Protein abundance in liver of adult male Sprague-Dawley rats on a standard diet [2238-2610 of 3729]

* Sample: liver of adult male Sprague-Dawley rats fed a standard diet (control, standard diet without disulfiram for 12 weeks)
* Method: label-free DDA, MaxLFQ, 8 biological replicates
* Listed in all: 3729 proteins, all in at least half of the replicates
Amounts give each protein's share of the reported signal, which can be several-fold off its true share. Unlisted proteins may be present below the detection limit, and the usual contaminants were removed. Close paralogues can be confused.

rank	symbol	abundance (ppm)	seen in
2238	G6pc1	15	8/8
2239	Sh3bgrl3	15	8/8
2240	Tial1	15	8/8
2241	Ust4r	15	8/8
2242	Rhog	15	8/8
2243	Lyn	15	8/8
2244	Hps5	15	8/8
2245	Dpm1	15	8/8
2246	Nub1	15	8/8
2247	Abcb10	15	8/8
2248	Smarcc2	15	8/8
2249	Fgl1	15	8/8
2250	Erc1	15	8/8
2251	Arl6ip1	15	8/8
2252	Cars2	15	8/8
2253	Gmpr2	15	8/8
2254	Adprs	15	8/8
2255	Lrrc47	15	8/8
2256	Ei24	15	8/8
2257	Epb41l2	15	8/8
2258	Stat5b/Stat5a	15	8/8
2259	Thbs1	15	8/8
2260	Eps15	15	8/8
2261	Adh6	15	7/8
2262	Gsta5	14	7/8
2263	Apom	14	8/8
2264	Araf	14	8/8
2265	Gale	14	8/8
2266	Arfip1	14	8/8
2267	Man1a1	14	8/8
2268	Mpdu1	14	8/8
2269	Gna11	14	8/8
2270	Ppp2r5d	14	8/8
2271	Rprd1b	14	8/8
2272	Nup205	14	8/8
2273	Dnajc8	14	8/8
2274	Tcerg1	14	8/8
2275	Lamtor5	14	8/8
2276	Etnk2	14	8/8
2277	Mmab	14	8/8
2278	Map2k1	14	8/8
2279	Gnai3	14	8/8
2280	G6pc	14	8/8
2281	Bzw2	14	8/8
2282	Icam1	14	8/8
2283	Dhrs3	14	8/8
2284	Hspa1b/Hspa1a	14	8/8
2285	Arfgef2	14	8/8
2286	Tstd1	14	8/8
2287	Aspn	14	8/8
2288	Rnf114	14	8/8
2289	Ralb	14	8/8
2290	Ipo7	14	8/8
2291	Lsm12	14	8/8
2292	Ddx21	14	8/8
2293	Mat2a	14	8/8
2294	Fam234a	14	8/8
2295	Ifi47	14	8/8
2296	Spg7	14	7/8
2297	Uqcc1	14	8/8
2298	Fam98a	14	8/8
2299	Wasl	14	8/8
2300	Prkra	14	8/8
2301	Pex5	14	8/8
2302	Mrps34	14	8/8
2303	Snx27	14	8/8
2304	Cd36	14	8/8
2305	Ociad2	14	8/8
2306	Arl6ip5	14	8/8
2307	Nudt2	14	6/8
2308	Gbf1	14	8/8
2309	Mvd	14	8/8
2310	P83121	14	8/8
2311	Echdc1	14	8/8
2312	Kpna3	14	8/8
2313	Zfp207	14	8/8
2314	Armc1	13	8/8
2315	Txndc15	13	8/8
2316	Sult2a2	13	8/8
2317	Bax	13	8/8
2318	C9h2orf72	13	8/8
2319	Galk2	13	8/8
2320	Trip12	13	8/8
2321	Mug2	13	8/8
2322	Colgalt1	13	8/8
2323	Elac2	13	8/8
2324	A0A1B0GWY3	13	8/8
2325	Bsdc1	13	8/8
2326	Prxl2b	13	8/8
2327	Zbed5	13	8/8
2328	Lclat1	13	8/8
2329	Akr1c1	13	8/8
2330	Vcpip1	13	8/8
2331	Prkab1	13	8/8
2332	Igfals	13	8/8
2333	Csnk2a2	13	8/8
2334	Crip1	13	8/8
2335	Slk	13	8/8
2336	Lyz1/Lyz2	13	8/8
2337	Trappc3	13	8/8
2338	Oxr1	13	8/8
2339	Cdh17	13	7/8
2340	Apoa5	13	8/8
2341	Ugt1a1	13	8/8
2342	Sypl1	13	8/8
2343	Kdsr	13	8/8
2344	Commd3	13	8/8
2345	Zyx	13	8/8
2346	Thoc5	13	7/8
2347	Ranbp3	13	8/8
2348	Ghitm	13	8/8
2349	Lipc	13	8/8
2350	Ano10	13	8/8
2351	Cyp3a9	13	8/8
2352	Hdac1	13	8/8
2353	Nubp1	13	8/8
2354	Pard3	13	8/8
2355	Slco2b1	13	8/8
2356	Snap23	13	8/8
2357	Rras	13	8/8
2358	Ptpn23	13	8/8
2359	Mme	13	5/8
2360	Cuta	13	8/8
2361	Rnmt	13	8/8
2362	Pex16	13	7/8
2363	H1-5	13	8/8
2364	Snx9	13	8/8
2365	Nubp2	13	8/8
2366	Abi1	13	8/8
2367	Pde12	13	8/8
2368	LOC134480898	13	7/8
2369	Frrs1	13	8/8
2370	Pdcd10	13	8/8
2371	Rap1b	13	8/8
2372	Bin1	13	8/8
2373	Myl9	13	8/8
2374	Tsc22d1	13	8/8
2375	Pfdn4	13	8/8
2376	Ldhb	13	8/8
2377	Atxn2l	13	8/8
2378	Ada	13	8/8
2379	Myo1e	13	8/8
2380	Snrpb2	13	8/8
2381	Rfk	12	8/8
2382	Smap2	12	8/8
2383	Cd47	12	8/8
2384	Guk1	12	8/8
2385	Stau1	12	8/8
2386	Sub1	12	8/8
2387	Prkaa1	12	8/8
2388	Ythdf3	12	8/8
2389	Capn1	12	8/8
2390	Oxnad1	12	8/8
2391	Tysnd1	12	8/8
2392	Add1	12	8/8
2393	Golga5	12	8/8
2394	Tapbp	12	8/8
2395	Bid	12	8/8
2396	Idnk	12	8/8
2397	Pex1	12	8/8
2398	Son	12	8/8
2399	Strn	12	8/8
2400	Hnrnph3	12	8/8
2401	Tmlhe	12	8/8
2402	Camk1	12	8/8
2403	Dusp23	12	8/8
2404	Tatdn1	12	8/8
2405	Lgals2	12	8/8
2406	Ca8	12	8/8
2407	Ric8a	12	8/8
2408	Zmpste24	12	8/8
2409	Dync1li1	12	8/8
2410	Ipo4	12	8/8
2411	Snw1	12	7/8
2412	Golga2	12	8/8
2413	Spcs1	12	4/8
2414	Tbc1d15	12	8/8
2415	Pf4	12	8/8
2416	C8a	12	8/8
2417	Gla	12	8/8
2418	Diaph2	12	8/8
2419	Crat	12	8/8
2420	Phkg2	12	8/8
2421	Ido2	12	8/8
2422	Mapk3	12	8/8
2423	Atpaf2	12	7/8
2424	Dsc2	12	8/8
2425	Phf5a	12	8/8
2426	C1h19orf12	12	8/8
2427	Cldn3	12	8/8
2428	Carm1	12	8/8
2429	Vps52	12	7/8
2430	Fam98b	12	8/8
2431	Smpd1	12	8/8
2432	Golgb1	12	8/8
2433	Helz2	12	8/8
2434	Depdc7	12	8/8
2435	Pgp	12	8/8
2436	Pgam5	12	8/8
2437	Ptbp3	12	8/8
2438	Pspc1	12	8/8
2439	S100a4	12	7/8
2440	Mrps22	12	8/8
2441	Acbd5	12	8/8
2442	Pnkd	12	8/8
2443	Nudt16	11	8/8
2444	Chp1	11	8/8
2445	Washc4	11	8/8
2446	Stam	11	8/8
2447	Crkl	11	8/8
2448	Supt5h	11	8/8
2449	Gar1	11	8/8
2450	Gabarapl2	11	8/8
2451	Rnase4	11	8/8
2452	Ermp1	11	8/8
2453	Nbas	11	8/8
2454	Vta1	11	8/8
2455	Qki	11	8/8
2456	Nectin2	11	8/8
2457	Klkb1	11	8/8
2458	Nrdc	11	8/8
2459	Hspa13	11	8/8
2460	Tjp3	11	8/8
2461	Cxadr	11	8/8
2462	Klc4	11	8/8
2463	Ormdl2	11	8/8
2464	Tsg101	11	8/8
2465	Rabep2	11	8/8
2466	Flii	11	8/8
2467	Lrrfip2	11	8/8
2468	Cbx3	11	8/8
2469	Fkbp15	11	8/8
2470	Vill	11	8/8
2471	Gpx3	11	8/8
2472	Pcna	11	8/8
2473	Rad23a	11	8/8
2474	Mprip	11	8/8
2475	Capg	11	8/8
2476	Cpn2	11	8/8
2477	Utrn	11	7/8
2478	Hmox1	11	8/8
2479	Vac14	11	8/8
2480	Timm17b	11	8/8
2481	Triobp	11	7/8
2482	Nagk	11	8/8
2483	Ssrp1	11	8/8
2484	Gaa	11	8/8
2485	Slc27a1	11	8/8
2486	Rlc-a	11	8/8
2487	Cavin1	11	8/8
2488	Arhgef12	11	8/8
2489	Sf3a2	11	8/8
2490	Atp6v1h	11	8/8
2491	Pkp3	11	8/8
2492	Sap18	11	8/8
2493	Aars2	11	8/8
2494	Dcun1d1	11	8/8
2495	Itgav	11	8/8
2496	Dap3	11	8/8
2497	Tcirg1	11	8/8
2498	Trim21	11	8/8
2499	Cd1d	11	8/8
2500	Gyg1	11	8/8
2501	Chchd6	11	8/8
2502	Taf15	11	8/8
2503	Odr4	11	8/8
2504	Rup2l1	11	8/8
2505	Ubl4a	11	8/8
2506	Chid1	11	8/8
2507	Marchf5	11	8/8
2508	Ap3d1	11	8/8
2509	Isg15	11	7/8
2510	Eif2s3y	11	8/8
2511	Pi4ka	11	8/8
2512	Gprin3	11	8/8
2513	Elovl5	11	7/8
2514	Abraxas2	10	8/8
2515	Serpinf1	10	8/8
2516	Mbl1	10	8/8
2517	Phf11	10	8/8
2518	Ddx42	10	8/8
2519	Ap1s1	10	8/8
2520	Rpl22l2	10	8/8
2521	Trip11	10	8/8
2522	Selenot	10	7/8
2523	Brcc3	10	8/8
2524	Mtfr1l	10	8/8
2525	Syap1	10	8/8
2526	Tmem82	10	8/8
2527	Myh11	10	8/8
2528	Clpb	10	8/8
2529	Dgat1	10	8/8
2530	Vti1b	10	8/8
2531	RGD1562392	10	8/8
2532	Vps13a	10	8/8
2533	Mrps31	10	8/8
2534	Supt16h	10	8/8
2535	Hdac6	10	8/8
2536	Palld	10	8/8
2537	Vps35l	10	8/8
2538	Zbtb20	10	8/8
2539	Pisd	10	8/8
2540	Gba	10	8/8
2541	Slc30a1	10	8/8
2542	Cyp4f17	10	8/8
2543	Mgat1	10	8/8
2544	Shfl	10	8/8
2545	Sf3b5	10	8/8
2546	Ctss	10	8/8
2547	Mtor	10	8/8
2548	Sf3b4	10	6/8
2549	Sirt5	10	8/8
2550	Rtn4	10	8/8
2551	Proc	10	8/8
2552	Fbxo6	10	8/8
2553	Pros1	10	7/8
2554	Prpsap2	10	8/8
2555	Atp2b1	10	8/8
2556	Dctn3	10	8/8
2557	Mcpt10	10	8/8
2558	Sorbs3	9.9	8/8
2559	Ik	9.9	8/8
2560	Srp9	9.9	8/8
2561	Sh3glb1	9.9	8/8
2562	Esrp2	9.9	8/8
2563	Slc38a4	9.8	8/8
2564	Stk24	9.8	8/8
2565	Mpv17	9.8	8/8
2566	Romo1	9.8	6/8
2567	Ero1b	9.8	8/8
2568	Chchd4	9.8	8/8
2569	Xpnpep3	9.7	8/8
2570	Deptor	9.7	8/8
2571	Nptn	9.7	8/8
2572	Timm21	9.7	8/8
2573	Creld2	9.7	8/8
2574	Cept1	9.7	8/8
2575	Ugt2a3	9.7	8/8
2576	Mapk9	9.7	8/8
2577	Xpnpep2	9.6	8/8
2578	Mettl27	9.6	8/8
2579	Plpp3	9.6	8/8
2580	Lyve1	9.6	8/8
2581	Aldh1a3	9.6	8/8
2582	Ppp2r5a	9.6	8/8
2583	Tha1	9.6	8/8
2584	Mrps6	9.6	8/8
2585	Ube2v2	9.6	8/8
2586	Slc22a1	9.6	8/8
2587	Mrps23	9.6	8/8
2588	Golga4	9.6	8/8
2589	Rbmx	9.6	8/8
2590	Arfgef1	9.6	6/8
2591	Armc10	9.6	8/8
2592	Pbxip1	9.6	6/8
2593	Smu1	9.6	8/8
2594	Dpy30	9.5	8/8
2595	Arl3	9.5	8/8
2596	Akap2	9.5	8/8
2597	Nup35	9.5	8/8
2598	Agpat2	9.5	8/8
2599	Trabd	9.5	8/8
2600	Ssna1	9.5	8/8
2601	Osbpl11	9.5	8/8
2602	Baiap2	9.5	8/8
2603	Npc1	9.5	8/8
2604	Golim4	9.5	8/8
2605	Rdh13	9.4	8/8
2606	Tppp	9.4	8/8
2607	Vps4a	9.4	8/8
2608	Sra1	9.4	8/8
2609	Ugt2b34	9.4	8/8
2610	Mvk	9.3	8/8